**OPG110 Late transcription elongation factor OPG110, Vaccinia virus [P07242]**

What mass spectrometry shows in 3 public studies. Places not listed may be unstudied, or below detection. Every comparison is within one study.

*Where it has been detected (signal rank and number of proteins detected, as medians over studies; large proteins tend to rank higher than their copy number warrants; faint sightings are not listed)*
- HFFF-TERT fibroblasts (Homo sapiens with Vaccinia virus)  #66 of 7200 (1 study)

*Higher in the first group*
- vaccinia virus 4 h vs 18 h mock — human HFFF-TERT fibroblasts — 3.3x (n=3)
- vaccinia virus 6 h vs 18 h mock — human HFFF-TERT fibroblasts — 8.1x (n=3)
- vaccinia virus 8 h vs 18 h mock — human HFFF-TERT fibroblasts — 12x (n=3)
- vaccinia virus 12 h vs 18 h mock — human HFFF-TERT fibroblasts — 17x (n=3); this study has 2 more such comparisons
- vaccinia virus infection (18 h) vs mock — human HFFF-TERT fibroblasts, cell-surface glycoprotein enrichment — 5.2x (n=2)
- vvDD-IL15 vaccinia virus infection vs mock — human PANC-1 pancreatic carcinoma cells — 2.1x (n=4)
- vvDD-IL2 vaccinia virus infection vs mock — human PANC-1 pancreatic carcinoma cells — 2.4x (n=4)

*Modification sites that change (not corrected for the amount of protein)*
- S109 phosphorylation (P07242): vvDD-IL2 vaccinia virus infection vs mock — human PANC-1 pancreatic carcinoma cells — 2.2x higher (n=4)
- S12 phosphorylation (P07242): vvDD-IL2 vaccinia virus infection vs mock — human PANC-1 pancreatic carcinoma cells — 4x higher (n=4)
- S127 phosphorylation (P07242): vvDD-IL2 vaccinia virus infection vs mock — human PANC-1 pancreatic carcinoma cells — 5.2x higher (n=4)
- S13 phosphorylation (P07242): vvDD-IL2 vaccinia virus infection vs mock — human PANC-1 pancreatic carcinoma cells — 5.7x higher (n=4)
- S130 phosphorylation (P07242): vvDD-IL2 vaccinia virus infection vs mock — human PANC-1 pancreatic carcinoma cells — 6.6x higher (n=4)
- S133 phosphorylation (P07242): vvDD-IL2 vaccinia virus infection vs mock — human PANC-1 pancreatic carcinoma cells — 5.6x higher (n=4)
- S154 phosphorylation (P07242): vvDD-IL2 vaccinia virus infection vs mock — human PANC-1 pancreatic carcinoma cells — 1.9x higher (n=4)
- S169 phosphorylation (P07242): vvDD-IL2 vaccinia virus infection vs mock — human PANC-1 pancreatic carcinoma cells — 5.4x higher (n=4)
- S174 phosphorylation (P07242): vvDD-IL2 vaccinia virus infection vs mock — human PANC-1 pancreatic carcinoma cells — 7.4x higher (n=4)
- S183 phosphorylation (P07242): vvDD-IL2 vaccinia virus infection vs mock — human PANC-1 pancreatic carcinoma cells — 7.4x higher (n=4)
- S191 phosphorylation (P07242): vvDD-IL2 vaccinia virus infection vs mock — human PANC-1 pancreatic carcinoma cells — 8x higher (n=4)
- S27 phosphorylation (P07242): vvDD-IL2 vaccinia virus infection vs mock — human PANC-1 pancreatic carcinoma cells — 8x higher (n=4)
- S4 phosphorylation (P07242): vvDD-IL2 vaccinia virus infection vs mock — human PANC-1 pancreatic carcinoma cells — 4.5x higher (n=4)
- S46 phosphorylation (P07242): vvDD-IL2 vaccinia virus infection vs mock — human PANC-1 pancreatic carcinoma cells — 3.6x higher (n=4)
- S91 phosphorylation (P07242): vvDD-IL2 vaccinia virus infection vs mock — human PANC-1 pancreatic carcinoma cells — 1.7x higher (n=4)
- T11 phosphorylation (P07242): vvDD-IL2 vaccinia virus infection vs mock — human PANC-1 pancreatic carcinoma cells — 3.3x higher (n=4)
- T139 phosphorylation (P07242): vvDD-IL2 vaccinia virus infection vs mock — human PANC-1 pancreatic carcinoma cells — 3.2x higher (n=4)
- T15 phosphorylation (P07242): vvDD-IL2 vaccinia virus infection vs mock — human PANC-1 pancreatic carcinoma cells — 58x higher (n=4)
- T173 phosphorylation (P07242): vvDD-IL2 vaccinia virus infection vs mock — human PANC-1 pancreatic carcinoma cells — 7.1x higher (n=4)
- T180 phosphorylation (P07242): vvDD-IL2 vaccinia virus infection vs mock — human PANC-1 pancreatic carcinoma cells — 1.7x higher (n=4)
- T181 phosphorylation (P07242): vvDD-IL2 vaccinia virus infection vs mock — human PANC-1 pancreatic carcinoma cells — 2.4x higher (n=4)
- T187 phosphorylation (P07242): vvDD-IL2 vaccinia virus infection vs mock — human PANC-1 pancreatic carcinoma cells — 4.8x higher (n=4)
- T56 phosphorylation (P07242): vvDD-IL2 vaccinia virus infection vs mock — human PANC-1 pancreatic carcinoma cells — 8.2x higher (n=4)
- T6 phosphorylation (P07242): vvDD-IL2 vaccinia virus infection vs mock — human PANC-1 pancreatic carcinoma cells — 9.1x higher (n=4)
- T84 phosphorylation (P07242): vvDD-IL2 vaccinia virus infection vs mock — human PANC-1 pancreatic carcinoma cells — 4.2x higher (n=4)
- T85 phosphorylation (P07242): vvDD-IL2 vaccinia virus infection vs mock — human PANC-1 pancreatic carcinoma cells — 4.8x higher (n=4)
- Y81 phosphorylation (P07242): vvDD-IL2 vaccinia virus infection vs mock — human PANC-1 pancreatic carcinoma cells — 4.4x higher (n=4)